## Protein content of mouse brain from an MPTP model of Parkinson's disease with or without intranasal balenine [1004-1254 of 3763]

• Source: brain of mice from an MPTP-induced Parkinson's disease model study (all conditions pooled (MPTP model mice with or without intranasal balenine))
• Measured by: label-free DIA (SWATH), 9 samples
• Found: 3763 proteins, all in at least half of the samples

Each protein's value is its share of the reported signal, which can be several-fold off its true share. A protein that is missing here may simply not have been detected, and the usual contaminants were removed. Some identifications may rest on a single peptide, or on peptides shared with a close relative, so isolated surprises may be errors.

1004. Npc2 | 0.015%
1005. Gars1 | 0.015%
1006. Rps12 | 0.015%
1007. Dnaja1 | 0.015%
1008. Ptprd | 0.015%
1009. Aldh9a1 | 0.015%
1010. Cend1 | 0.015%
1011. Ezr | 0.015%
1012. Numbl | 0.015%
1013. Cnpy2 | 0.015%
1014. Cadm1 | 0.015%
1015. Btf3l4 | 0.015%
1016. Get3 | 0.015%
1017. Snx1/Snx2 | 0.015%
1018. Ewsr1 | 0.015%
1019. Rpl24 | 0.015%
1020. Cyb5a | 0.015%
1021. Prepl | 0.015%
1022. Syn3 | 0.015%
1023. Nif3l1 | 0.015%
1024. Ptgds | 0.015%
1025. Aldh1a1 | 0.015%
1026. Kiaa0513 | 0.015%
1027. Dnaja3 | 0.015%
1028. Lancl2 | 0.015%
1029. Rimbp2 | 0.015%
1030. Ndrg3 | 0.015%
1031. Denr | 0.015%
1032. Tmod2 | 0.015%
1033. Dctn6 | 0.015%
1034. Iscu | 0.015%
1035. Ccsap | 0.015%
1036. Por | 0.015%
1037. Slc25a11 | 0.015%
1038. Gss | 0.015%
1039. Snrpd3 | 0.015%
1040. Hnrnph1 | 0.015%
1041. Slc12a5 | 0.015%
1042. Rpl11 | 0.015%
1043. Hadha | 0.015%
1044. Twf2 | 0.015%
1045. Pcca | 0.015%
1046. Wasl | 0.015%
1047. Mcee | 0.015%
1048. Neo1 | 0.015%
1049. Nap1l1 | 0.015%
1050. Cacna2d1 | 0.015%
1051. Ndel1 | 0.015%
1052. Stoml2 | 0.015%
1053. Rpl5 | 0.015%
1054. Rexo2 | 0.015%
1055. Ache | 0.015%
1056. Rab2a/Rab2b | 0.015%
1057. Mydgf | 0.015%
1058. Lnpk | 0.015%
1059. Agap3/Agap1 | 0.015%
1060. Eif3j2/Eif3j1 | 0.015%
1061. Dlg4 | 0.015%
1062. Ppm1h | 0.014%
1063. Cse1l | 0.014%
1064. Prrt1 | 0.014%
1065. Syncrip | 0.014%
1066. Atad3a | 0.014%
1067. Gnpda2 | 0.014%
1068. Dnajc8 | 0.014%
1069. Hexb | 0.014%
1070. Cmbl | 0.014%
1071. Elavl1 | 0.014%
1072. Samm50 | 0.014%
1073. Eif3b | 0.014%
1074. Pcbd1 | 0.014%
1075. Ptprs | 0.014%
1076. Mcts1/Mcts2 | 0.014%
1077. Lmtk2 | 0.014%
1078. Pacsin2 | 0.014%
1079. Mapk3 | 0.014%
1080. Aldh1b1 | 0.014%
1081. Septin2 | 0.014%
1082. Prrt3 | 0.014%
1083. Rpl18 | 0.014%
1084. Stard10 | 0.014%
1085. Fhl1 | 0.014%
1086. Ddx1 | 0.014%
1087. Pdcd6ip | 0.014%
1088. Msrb2 | 0.014%
1089. Hint2 | 0.014%
1090. Idi1 | 0.014%
1091. Znf428 | 0.014%
1092. Ccl11 | 0.014%
1093. Arf5 | 0.014%
1094. Enah | 0.014%
1095. Guk1 | 0.014%
1096. Ube2o | 0.014%
1097. Pts | 0.014%
1098. Ass1 | 0.014%
1099. Dkk3 | 0.014%
1100. Canx | 0.014%
1101. Eif4e | 0.014%
1102. Pfkp | 0.014%
1103. Ptpn23 | 0.014%
1104. Ftl1 | 0.014%
1105. Camk2d | 0.014%
1106. Evl | 0.014%
1107. G6pdx/G6pd2 | 0.014%
1108. Add3 | 0.014%
1109. Cryzl1 | 0.014%
1110. Decr1 | 0.014%
1111. Coa6 | 0.014%
1112. Mien1 | 0.014%
1113. Akap12 | 0.014%
1114. Psmd14 | 0.014%
1115. Hapln1 | 0.014%
1116. Arfip2 | 0.014%
1117. Ndufa13 | 0.014%
1118. Sntb1 | 0.014%
1119. Gdpd1 | 0.014%
1120. Adss2 | 0.014%
1121. Acot2 | 0.013%
1122. Inpp1 | 0.013%
1123. Ppif | 0.013%
1124. Gstm5 | 0.013%
1125. Uqcr10 | 0.013%
1126. Ncdn | 0.013%
1127. Pfkl | 0.013%
1128. Cbx3 | 0.013%
1129. Capns1/Capns2 | 0.013%
1130. Hars1/Hars2 | 0.013%
1131. Rpl3 | 0.013%
1132. Abracl | 0.013%
1133. Itpka | 0.013%
1134. Stk32c | 0.013%
1135. Dclk1 | 0.013%
1136. Pak3 | 0.013%
1137. Hycc2 | 0.013%
1138. Atp6v1h | 0.013%
1139. Arcn1 | 0.013%
1140. Gmps | 0.013%
1141. Tmem30a/Tmem30b | 0.013%
1142. Plcl1 | 0.013%
1143. Klc1 | 0.013%
1144. Chmp4b | 0.013%
1145. Arrb1 | 0.013%
1146. Nadk2 | 0.013%
1147. Jpt1 | 0.013%
1148. Gripap1 | 0.013%
1149. Ddx5 | 0.013%
1150. Isoc2a | 0.013%
1151. Pde1a | 0.013%
1152. Pithd1 | 0.013%
1153. Rab4b | 0.013%
1154. Glrx3 | 0.013%
1155. Arpc3 | 0.013%
1156. Ppme1 | 0.013%
1157. Pfdn5 | 0.013%
1158. Gsn | 0.013%
1159. Thop1 | 0.013%
1160. Me1 | 0.013%
1161. Lztfl1 | 0.013%
1162. Chordc1 | 0.013%
1163. Oat | 0.013%
1164. Hypk | 0.013%
1165. Fau | 0.013%
1166. Nars1 | 0.013%
1167. Wipf2 | 0.013%
1168. Mlec | 0.013%
1169. Syngr1 | 0.013%
1170. Ecpas | 0.013%
1171. Rbp1 | 0.013%
1172. Atp5mj | 0.013%
1173. Crtc1 | 0.013%
1174. Ndufb2 | 0.013%
1175. Alad | 0.013%
1176. Mpst | 0.013%
1177. Tpd52 | 0.013%
1178. Grn | 0.013%
1179. Tardbp | 0.013%
1180. Rpl4 | 0.013%
1181. Prkce | 0.013%
1182. Acan | 0.013%
1183. Vapb | 0.013%
1184. Serpinb1a | 0.013%
1185. Clip2 | 0.013%
1186. Suclg2 | 0.013%
1187. Rpl36a | 0.013%
1188. Rpl12 | 0.013%
1189. Map1s | 0.013%
1190. Pak2 | 0.013%
1191. Hdhd2 | 0.013%
1192. Rnmt | 0.013%
1193. Ndrg4 | 0.013%
1194. Arhgef7 | 0.013%
1195. Nucks1 | 0.012%
1196. Alyref2/Alyref | 0.012%
1197. Prxl2b | 0.012%
1198. Mff | 0.012%
1199. Ccdc6 | 0.012%
1200. Cep170b | 0.012%
1201. Capza1 | 0.012%
1202. Rcan1 | 0.012%
1203. Hepacam | 0.012%
1204. Psmc2 | 0.012%
1205. Arl8a/Arl8b | 0.012%
1206. Apba1 | 0.012%
1207. Adss1 | 0.012%
1208. Ttc39a | 0.012%
1209. Rpl13a | 0.012%
1210. Acads | 0.012%
1211. Prpf19 | 0.012%
1212. Ctnnb1/Jup | 0.012%
1213. Tagln | 0.012%
1214. Slc32a1 | 0.012%
1215. Csde1 | 0.012%
1216. Chchd4 | 0.012%
1217. Rps15a | 0.012%
1218. Sumo1 | 0.012%
1219. Rpl21 | 0.012%
1220. Tbcc | 0.012%
1221. Tfam | 0.012%
1222. Hsd17b8 | 0.012%
1223. Mmab | 0.012%
1224. Rgs7 | 0.012%
1225. Ak2 | 0.012%
1226. Suox | 0.012%
1227. Uros | 0.012%
1228. Lyrm7 | 0.012%
1229. Creld1 | 0.012%
1230. Dctn4 | 0.012%
1231. Txndc5 | 0.012%
1232. Psmc1 | 0.012%
1233. Ganab | 0.012%
1234. Mtap | 0.012%
1235. Stub1 | 0.012%
1236. Ufc1 | 0.012%
1237. Nudt11/Nudt10 | 0.012%
1238. Ube2z | 0.012%
1239. Ogfr | 0.012%
1240. Cldn11 | 0.012%
1241. Rpl29 | 0.012%
1242. S100b | 0.012%
1243. Sh3gl3 | 0.012%
1244. Atcay | 0.012%
1245. Dpy30 | 0.012%
1246. Tppp3 | 0.012%
1247. Hdgfl2/Hdgfl3 | 0.012%
1248. Cdc37 | 0.012%
1249. Hsdl2 | 0.012%
1250. Lancl1 | 0.012%
1251. Htatsf1 | 0.012%
1252. Lsm8 | 0.012%
1253. Fkbp1b | 0.012%
1254. Rps27l/Rps27 | 0.012%